== HT_0072970 Large ribosomal subunit protein uL5, Chaetomium thermophilum [G0SHQ2] ==

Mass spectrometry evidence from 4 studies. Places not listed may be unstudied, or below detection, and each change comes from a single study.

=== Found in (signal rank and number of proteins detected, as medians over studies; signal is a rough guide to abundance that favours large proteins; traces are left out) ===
cultured cells: #67 of 5000 (1 study)
mycelium: #1100 of 3700 (1 study)

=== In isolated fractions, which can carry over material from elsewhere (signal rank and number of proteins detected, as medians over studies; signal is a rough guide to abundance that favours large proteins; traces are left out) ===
cultured cells, high-molecular-weight SEC fractions: #79 of 3000 (1 study)

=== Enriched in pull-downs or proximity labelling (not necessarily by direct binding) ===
Naa15 pull-down vs untagged wild-type control [IgG-Sepharose TAP pull-outs from mycelium of Chaetomium thermophilum]: 3x (n=3)